Title: Eda2r – Tumor necrosis factor receptor superfamily member 27, Mus musculus

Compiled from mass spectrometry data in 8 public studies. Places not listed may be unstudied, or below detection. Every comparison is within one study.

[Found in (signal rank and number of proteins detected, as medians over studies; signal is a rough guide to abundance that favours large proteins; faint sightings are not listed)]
hepatoma cells  #4100 of 8600 (1 study)
podocytes  #4300 of 7400 (1 study)

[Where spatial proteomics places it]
plasma membrane  E14TG2a cells

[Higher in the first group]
insulin (10 nM, 6 h) vs untreated, in conditioned serum-free medium of differentiated C2C12 myotubes: quantified only in Insulin (n=5)
Lrrc58 siRNA A vs scramble siRNA, in primary hepatocytes isolated from mouse liver, cultured: 3.2× (n=5)
Lrrc58 siRNA B vs scramble siRNA, in primary hepatocytes isolated from mouse liver, cultured: 1.8× (n=5)
cerulein-induced acute pancreatitis vs sham, in pancreas of mice: quantified only in AP (n=6)

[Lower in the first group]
trametinib plus nintedanib (7 days) vs untreated, in secreted proteins in concentrated culture supernatant of mouse 9091 pancreatic cancer cells: quantified only in 9091 control (n=3)

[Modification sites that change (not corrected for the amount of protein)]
S264 phosphorylation (UID97573): 1 Gy X-rays vs unirradiated, 5 min after irradiation, in mouse IB10 embryonic stem cells: 1.8× lower (n=6)
S268 phosphorylation (UID97575): 1 Gy X-rays vs unirradiated, 5 min after irradiation, in mouse IB10 embryonic stem cells: 1.8× lower (n=6)